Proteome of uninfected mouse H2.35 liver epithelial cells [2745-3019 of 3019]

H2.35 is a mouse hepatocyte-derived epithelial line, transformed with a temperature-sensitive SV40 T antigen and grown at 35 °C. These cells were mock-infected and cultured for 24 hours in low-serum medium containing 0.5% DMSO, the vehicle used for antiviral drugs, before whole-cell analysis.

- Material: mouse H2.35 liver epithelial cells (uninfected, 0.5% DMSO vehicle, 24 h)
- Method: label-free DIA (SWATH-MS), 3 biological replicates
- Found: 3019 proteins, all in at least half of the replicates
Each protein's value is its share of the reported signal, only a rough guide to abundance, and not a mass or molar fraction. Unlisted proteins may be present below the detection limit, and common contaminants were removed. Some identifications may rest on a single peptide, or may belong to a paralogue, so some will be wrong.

Rasa1 (RAS p21 protein activator 1): 2.9 ppm; Znf148 (Zinc finger protein 148): 2.9 ppm; Anp32a (Acidic leucine-rich nuclear phosphoprotein 32 family member A): 2.9 ppm; Dgcr8 (Microprocessor complex subunit DGCR8): 2.9 ppm; Notch1 (Neurogenic locus notch homolog protein 1): 2.8 ppm; Gpr107 (Protein GPR107): 2.8 ppm; Clp1 (Polyribonucleotide 5'-hydroxyl-kinase Clp1): 2.8 ppm; Hemk2 (Methyltransferase HEMK2): 2.8 ppm; Prr12 (Proline-rich protein 12): 2.8 ppm; Erbb2 (Receptor tyrosine-protein kinase erbB-2): 2.8 ppm; Kif20a (Kinesin-like protein KIF20A): 2.8 ppm; Gkap1 (G kinase-anchoring protein 1): 2.8 ppm; Setd3 (Actin-histidine N-methyltransferase): 2.8 ppm; Palm3 (Paralemmin-3): 2.8 ppm; Thtpa (Thiamine-triphosphatase): 2.8 ppm; Cdc42ep1 (Cdc42 effector protein 1): 2.8 ppm; Gpn1 (GPN-loop GTPase 1): 2.8 ppm; Atg16l1 (Autophagy-related protein 16-1): 2.7 ppm; Plaur (Urokinase plasminogen activator surface receptor): 2.7 ppm; Ube2t (Ubiquitin-conjugating enzyme E2 T): 2.7 ppm; Palm (Paralemmin-1): 2.7 ppm; Glce (D-glucuronyl C5-epimerase): 2.7 ppm.
Tdp2 (Tyrosyl-DNA phosphodiesterase 2): 2.7 ppm; Nol9 (Polynucleotide 5'-hydroxyl-kinase NOL9): 2.7 ppm; Cul4b (Cullin-4B): 2.7 ppm; Foxred1 (FAD-dependent oxidoreductase domain-containing protein 1): 2.7 ppm; Cdkn2aipnl (CDKN2AIP N-terminal-like protein): 2.7 ppm; Miga2 (Mitoguardin 2): 2.7 ppm; Eif1ad (Probable RNA-binding protein EIF1AD): 2.7 ppm; Abitram (Protein Abitram): 2.7 ppm; Nudt4 (Diphosphoinositol polyphosphate phosphohydrolase 2): 2.6 ppm; Naa16 (N-alpha-acetyltransferase 16, NatA auxiliary subunit): 2.6 ppm; Yrdc (Threonylcarbamoyl-AMP synthase): 2.6 ppm; Ppm1b (Protein-serine/threonine phosphatase): 2.6 ppm; Tpcn1 (Two pore calcium channel protein 1): 2.6 ppm; Pi4k2b (Phosphatidylinositol 4-kinase type 2-beta): 2.6 ppm; Espl1 (Separin): 2.6 ppm; Pex19 (Peroxisomal biogenesis factor 19): 2.6 ppm; Armc8 (Armadillo repeat-containing protein 8): 2.6 ppm; Ptdss1 (Phosphatidylserine synthase 1): 2.6 ppm; Myd88 (Myeloid differentiation primary response protein MyD88): 2.6 ppm; Orc2 (Origin recognition complex subunit 2): 2.6 ppm; Bak1 (Bcl-2 homologous antagonist/killer): 2.6 ppm; Stard5 (StAR-related lipid transfer protein 5): 2.5 ppm.
Nab2 (NGFI-A-binding protein 2): 2.5 ppm; Prkd2 (Serine/threonine-protein kinase D2): 2.5 ppm; Scrn3 (Secernin-3): 2.5 ppm; Dbr1 (Lariat debranching enzyme): 2.5 ppm; Ehd3 (EH domain-containing protein 3): 2.5 ppm; Kbtbd2 (Kelch repeat and BTB domain-containing protein 2): 2.5 ppm; Ncapd2 (Condensin complex subunit 1): 2.5 ppm; Ears2 (Nondiscriminating glutamyl-tRNA synthetase EARS2, mitochondrial): 2.5 ppm; Faah (Fatty-acid amide hydrolase 1): 2.5 ppm; Clasrp (CLK4-associating serine/arginine rich protein): 2.5 ppm; Tpk1 (Thiamine pyrophosphokinase 1): 2.5 ppm; Tep1 (Telomerase protein component 1): 2.5 ppm; Ufsp2 (Ufm1-specific protease 2): 2.5 ppm; Mtg1 (Mitochondrial ribosome-associated GTPase 1): 2.4 ppm; Lars2 (Probable leucine--tRNA ligase, mitochondrial): 2.4 ppm; Slc5a3 (Sodium/myo-inositol cotransporter): 2.4 ppm; Mcts2 (Malignant T-cell-amplified sequence 2): 2.4 ppm; Inpp5b (Type II inositol 1,4,5-trisphosphate 5-phosphatase): 2.4 ppm; Stk25 (Serine/threonine-protein kinase 25): 2.4 ppm; Pdp2 ([Pyruvate dehydrogenase [acetyl-transferring]]-phosphatase 2, mitochondrial): 2.4 ppm; Ppp5c (Serine/threonine-protein phosphatase 5): 2.4 ppm; Msi2 (RNA-binding protein Musashi homolog 2): 2.4 ppm.
Pacs1 (Phosphofurin acidic cluster sorting protein 1): 2.4 ppm; Mgat1 (Alpha-1,3-mannosyl-glycoprotein 2-beta-N-acetylglucosaminyltransferase): 2.4 ppm; Ivns1abp (Influenza virus NS1A-binding protein homolog): 2.4 ppm; Kdm3b (Lysine-specific demethylase 3B): 2.3 ppm; Raph1 (Ras association (RalGDS/AF-6) and pleckstrin homology domains 1): 2.3 ppm; Cab39l (Calcium-binding protein 39-like): 2.3 ppm; Shoc2 (Leucine-rich repeat protein SHOC-2): 2.3 ppm; Exog (Nuclease EXOG, mitochondrial): 2.3 ppm; Cenpu (Centromere protein U): 2.3 ppm; Zbtb20 (Zinc finger and BTB domain-containing protein 20): 2.3 ppm; Cers5 (Ceramide synthase 5): 2.3 ppm; Acsl3 (Fatty acid CoA ligase Acsl3): 2.3 ppm; Nat2 (Arylamine N-acetyltransferase 2): 2.3 ppm; Park7 (Parkinson disease protein 7 homolog): 2.3 ppm; Aurka (Aurora kinase A): 2.3 ppm; Slc25a30 (Kidney mitochondrial carrier protein 1): 2.2 ppm; Ccdc137 (Coiled-coil domain-containing protein 137): 2.2 ppm; Scaf4 (SR-related and CTD-associated factor 4): 2.2 ppm; Dhrs11 (Dehydrogenase/reductase SDR family member 11): 2.2 ppm; Cdyl (Chromodomain Y-like protein): 2.2 ppm; Ythdc1 (YTH domain-containing protein 1): 2.2 ppm; Acox2 (Peroxisomal acyl-coenzyme A oxidase 2): 2.2 ppm.
Plxna1 (Plexin-A1): 2.1 ppm; Rap2c (Ras-related protein Rap-2c): 2.1 ppm; Pdzd11 (PDZ domain-containing protein 11): 2.1 ppm; Drosha (Ribonuclease 3): 2.1 ppm; Mcub (Calcium uniporter regulatory subunit MCUb, mitochondrial): 2.1 ppm; Adck1 (AarF domain-containing protein kinase 1): 2 ppm; Denr (Density-regulated protein): 2 ppm; Galnt1 (Polypeptide N-acetylgalactosaminyltransferase 1): 2 ppm; Ocrl (Inositol polyphosphate 5-phosphatase OCRL): 2 ppm; Ddb2 (DNA damage-binding protein 2): 2 ppm; Erbin (Erbin): 2 ppm; Wars2 (Tryptophan--tRNA ligase, mitochondrial): 2 ppm; Q8C3W1 (Uncharacterized protein C1orf198 homolog): 2 ppm; Ect2 (Protein ECT2): 2 ppm; Numbl (Numb-like protein): 2 ppm; Smad4 (Mothers against decapentaplegic homolog 4): 2 ppm; Pop7 (Ribonuclease P protein subunit p20): 1.9 ppm; Micall1 (MICAL-like protein 1): 1.9 ppm; Map2k7 (Dual specificity mitogen-activated protein kinase kinase 7): 1.9 ppm; Ddx59 (Probable ATP-dependent RNA helicase DDX59): 1.9 ppm; Chd2 (Chromodomain-helicase-DNA-binding protein 2): 1.9 ppm; Adat3 (Probable inactive tRNA-specific adenosine deaminase-like protein 3): 1.9 ppm.
Nipsnap3b (Protein NipSnap homolog 3B): 1.9 ppm; Kif2c (Kinesin-like protein KIF2C): 1.9 ppm; Appl2 (DCC-interacting protein 13-beta): 1.9 ppm; Nfatc2ip (NFATC2-interacting protein): 1.9 ppm; Ppp3r1 (Calcineurin subunit B type 1): 1.9 ppm; Rnf214 (RING finger protein 214): 1.8 ppm; Asb6 (Ankyrin repeat and SOCS box protein 6): 1.8 ppm; Incenp (Inner centromere protein): 1.8 ppm; Nepro (Nucleolus and neural progenitor protein): 1.8 ppm; Mrpl30 (Large ribosomal subunit protein uL30m): 1.8 ppm; Hars2 (Histidine--tRNA ligase, mitochondrial): 1.8 ppm; Mlst8 (Target of rapamycin complex subunit LST8): 1.8 ppm; Bag4 (BAG family molecular chaperone regulator 4): 1.8 ppm; Mcm10 (Protein MCM10 homolog): 1.8 ppm; Srgap2 (SLIT-ROBO Rho GTPase-activating protein 2): 1.8 ppm; Nfkbia (NF-kappa-B inhibitor alpha): 1.8 ppm; Dpcd (Protein DPCD): 1.8 ppm; Dph1 (2-(3-amino-3-carboxypropyl)histidine synthase subunit 1): 1.7 ppm; Helz (Probable helicase with zinc finger domain): 1.7 ppm; Gatc (Glutamyl-tRNA(Gln) amidotransferase subunit C, mitochondrial): 1.7 ppm; Chmp6 (Charged multivesicular body protein 6): 1.7 ppm; Smug1 (Single-strand selective monofunctional uracil DNA glycosylase): 1.7 ppm.
Rtkn (Rhotekin): 1.7 ppm; Psmd10 (26S proteasome non-ATPase regulatory subunit 10): 1.7 ppm; Ecd (Protein ecdysoneless homolog): 1.7 ppm; Dcaf1 (DDB1- and CUL4-associated factor 1): 1.7 ppm; Commd8 (COMM domain-containing protein 8): 1.7 ppm; Foxa1 (Hepatocyte nuclear factor 3-alpha): 1.7 ppm; Fryl (FRY-like transcription coactivator): 1.7 ppm; Znf687 (Zinc finger protein 687): 1.6 ppm; Galc (Galactocerebrosidase): 1.6 ppm; Mcur1 (Mitochondrial calcium uniporter regulator 1): 1.6 ppm; Fosl2 (Fos-related antigen 2): 1.6 ppm; Tspyl1 (Testis-specific Y-encoded-like protein 1): 1.6 ppm; Snip1 (Smad nuclear-interacting protein 1): 1.6 ppm; Fbxl8 (F-box/LRR-repeat protein 8): 1.6 ppm; Mad2l1bp (MAD2L1-binding protein): 1.6 ppm; Traf3ip2 (E3 ubiquitin ligase TRAF3IP2): 1.6 ppm; Unc45a (Protein unc-45 homolog A): 1.6 ppm; Tasor (Protein TASOR): 1.6 ppm; Wwtr1 (WW domain-containing transcription regulator protein 1): 1.6 ppm; Cxxc1 (CXXC-type zinc finger protein 1): 1.6 ppm; Map4k2 (Mitogen-activated protein kinase kinase kinase kinase 2): 1.6 ppm; Noa1 (Nitric oxide-associated protein 1): 1.6 ppm.
Hectd4 (HECT domain E3 ubiquitin protein ligase 4): 1.6 ppm; Wiz (Protein Wiz): 1.5 ppm; Fpgs (Folylpolyglutamate synthase, mitochondrial): 1.5 ppm; Tlk1 (Serine/threonine-protein kinase tousled-like 1): 1.5 ppm; Tipin (TIMELESS-interacting protein): 1.5 ppm; Gpalpp1 (GPALPP motifs-containing protein 1): 1.5 ppm; Nubpl (Iron-sulfur cluster transfer protein NUBPL): 1.5 ppm; Zmym4 (Zinc finger MYM-type protein 4): 1.5 ppm; Ddr2 (Discoidin domain-containing receptor 2): 1.5 ppm; Wwc2 (Protein WWC2): 1.5 ppm; Pcyox1l (Prenylcysteine oxidase 1-like): 1.5 ppm; Son (Protein SON): 1.5 ppm; Eri3 (ERI1 exoribonuclease 3): 1.4 ppm; Tbc1d13 (TBC1 domain family member 13): 1.4 ppm; Fam76a (Protein FAM76A): 1.4 ppm; Znf787 (Zinc finger protein 787): 1.4 ppm; Parp3 (Protein mono-ADP-ribosyltransferase PARP3): 1.4 ppm; Trappc2l (Trafficking protein particle complex subunit 2-like protein): 1.4 ppm; Atxn1l (Ataxin-1-like): 1.4 ppm; Pik3r1 (Phosphatidylinositol 3-kinase regulatory subunit alpha): 1.4 ppm; Pex6 (Peroxisomal ATPase PEX6): 1.4 ppm; Zranb3 (DNA annealing helicase and endonuclease ZRANB3): 1.4 ppm.
Nck2 (Cytoplasmic protein NCK2): 1.4 ppm; Gigyf1 (GRB10-interacting GYF protein 1): 1.3 ppm; Znf516 (Zinc finger protein 516): 1.3 ppm; Polr3c (DNA-directed RNA polymerase III subunit RPC3): 1.3 ppm; Trmt5 (tRNA (guanine(37)-N(1))-methyltransferase): 1.3 ppm; Tpm2 (Tropomyosin beta chain): 1.3 ppm; Cant1 (Soluble calcium-activated nucleotidase 1): 1.3 ppm; Naa38 (N-alpha-acetyltransferase 38, NatC auxiliary subunit): 1.3 ppm; Phykpl (5-phosphohydroxy-L-lysine phospho-lyase): 1.3 ppm; Bcl9l (B-cell CLL/lymphoma 9-like protein): 1.3 ppm; Bcap29 (B-cell receptor-associated protein 29): 1.3 ppm; Mt2 (Metallothionein-2): 1.3 ppm; Ppih (Peptidyl-prolyl cis-trans isomerase): 1.3 ppm; Ercc3 (General transcription and DNA repair factor IIH helicase/translocase subunit XPB): 1.3 ppm; Polr2c (DNA-directed RNA polymerase II subunit RPB3): 1.3 ppm; Als2 (Alsin): 1.3 ppm; Eps15l1 (Epidermal growth factor receptor substrate 15-like 1): 1.3 ppm; Tbc1d9b (TBC1 domain family member 9B): 1.2 ppm; Ubap1 (Ubiquitin-associated protein 1): 1.2 ppm; Prpf18 (Pre-mRNA-splicing factor 18): 1.2 ppm; Caskin2 (Caskin-2): 1.2 ppm; Hsdl2 (Hydroxysteroid dehydrogenase-like protein 2): 1.2 ppm.
Prnp (Major prion protein): 1.2 ppm; Uvrag (UV radiation resistance-associated protein): 1.2 ppm; Depdc7 (DEP domain-containing protein 7): 1.2 ppm; Ypel5 (Protein yippee-like 5): 1.2 ppm; Vasn (Vasorin): 1.2 ppm; Fads3 (Fatty acid desaturase 3): 1.1 ppm; Tbce (Tubulin-specific chaperone E): 1.1 ppm; Mrpl43 (39S ribosomal protein L43, mitochondrial): 1.1 ppm; Ap4m1 (AP-4 complex subunit mu-1): 1.1 ppm; Tmem176b (Transmembrane protein 176B): 1.1 ppm; Tyw5 (tRNA wybutosine-synthesizing protein 5): 1.1 ppm; Mtmr12 (Myotubularin-related protein 12): 1.1 ppm; Bltp3b (Bridge-like lipid transfer protein family member 3B): 1.1 ppm; Nsmce4a (Non-structural maintenance of chromosomes element 4): 1.1 ppm; Med18 (Mediator of RNA polymerase II transcription subunit 18): 1.1 ppm; Msl1 (Male-specific lethal 1 homolog): 1.1 ppm; Mgme1 (Mitochondrial genome maintenance exonuclease 1): 1.1 ppm; Vps37a (Vacuolar protein sorting-associated protein 37A): 1 ppm; Nde1 (Nuclear distribution protein nudE homolog 1): 1 ppm; Rabgap1l (Rab GTPase-activating protein 1-like): 1 ppm; Gch1 (GTP cyclohydrolase 1): 1 ppm; Arap1 (Arf-GAP with Rho-GAP domain, ANK repeat and PH domain-containing protein 1): 1 ppm.
Cby1 (Protein chibby homolog 1): 1 ppm; Aldh1a7 (Aldehyde dehydrogenase, cytosolic 1): 0.98 ppm; Vipas39 (Spermatogenesis-defective protein 39 homolog): 0.98 ppm; Lcmt2 (tRNA wybutosine-synthesizing protein 4): 0.98 ppm; Slu7 (Pre-mRNA-splicing factor SLU7): 0.97 ppm; Hsd17b7 (3-keto-steroid reductase/17-beta-hydroxysteroid dehydrogenase 7): 0.96 ppm; Rad9a (Cell cycle checkpoint control protein RAD9A): 0.93 ppm; Gtf2h3 (General transcription factor IIH subunit 3): 0.92 ppm; Fanci (Fanconi anemia group I protein homolog): 0.92 ppm; Brk1 (Protein BRICK1): 0.92 ppm; Ciao3 (Cytosolic iron-sulfur assembly component 3): 0.9 ppm; Fyco1 (FYVE and coiled-coil domain-containing protein 1): 0.9 ppm; Unc13c (Protein unc-13 homolog C): 0.89 ppm; Plekhg3 (Pleckstrin homology domain-containing family G member 3): 0.89 ppm; Smg6 (Telomerase-binding protein EST1A): 0.88 ppm; Rpe (Ribulose-phosphate 3-epimerase): 0.88 ppm; Gcfc2 (Intron Large complex component GCFC2): 0.87 ppm; Gbp2 (Guanylate-binding protein 2): 0.86 ppm; Mtres1 (Mitochondrial transcription rescue factor 1): 0.85 ppm; Mtmr10 (Myotubularin-related protein 10): 0.83 ppm; Flad1 (FAD synthase): 0.83 ppm; Pwwp3a (PWWP domain-containing DNA repair factor 3A): 0.83 ppm.
Cnot6 (CCR4-NOT transcription complex subunit 6): 0.8 ppm; Opa1 (Dynamin GTPase): 0.78 ppm; Crtap (Cartilage-associated protein): 0.75 ppm; Lnpk (Endoplasmic reticulum junction formation protein lunapark): 0.74 ppm; Yaf2 (YY1-associated factor 2): 0.74 ppm; Clcn5 (H(+)/Cl(-) exchange transporter 5): 0.73 ppm; Heatr5a (HEAT repeat-containing protein 5A): 0.73 ppm; Nhlrc3 (NHL repeat-containing protein 3): 0.72 ppm; Tprn (Taperin): 0.72 ppm; Prune2 (Protein prune homolog 2): 0.71 ppm; Mcm3ap (Germinal-center associated nuclear protein): 0.7 ppm; Sf3a2 (Splicing factor 3A subunit 2): 0.69 ppm; Ppp4r3b (Serine/threonine-protein phosphatase 4 regulatory subunit 3B): 0.66 ppm; Ankrd49 (Ankyrin repeat domain-containing protein 49): 0.66 ppm; Tsc1 (Hamartin): 0.65 ppm; Gtf2h4 (General transcription factor IIH subunit 4): 0.64 ppm; Polr1b (DNA-directed RNA polymerase I subunit RPA2): 0.63 ppm; Ubr7 (Putative E3 ubiquitin-protein ligase UBR7): 0.61 ppm; Rlim (E3 ubiquitin-protein ligase RLIM): 0.6 ppm; Ipo8 (Importin-8): 0.55 ppm; Ctbp1 (C-terminal-binding protein 1): 0.51 ppm; Wdr35 (WD repeat-containing protein 35): 0.5 ppm.
Rps6ka5 (Ribosomal protein S6 kinase alpha-5): 0.49 ppm; Trim65 (E3 ubiquitin-protein ligase TRIM65): 0.49 ppm; Rint1 (RAD50-interacting protein 1): 0.49 ppm; Znf592 (Zinc finger protein 592): 0.48 ppm; Spag5 (Sperm-associated antigen 5): 0.45 ppm; Slc20a2 (Sodium-dependent phosphate transporter 2): 0.3 ppm; Zer1 (Protein zer-1 homolog): 0.27 ppm; Klhdc10 (Kelch domain-containing protein 10): 0.2 ppm; Gnpat (Dihydroxyacetone phosphate acyltransferase): 0.2 ppm; Ttf1 (Transcription termination factor 1): 0.13 ppm; Znf330 (Zinc finger protein 330): 0.12 ppm.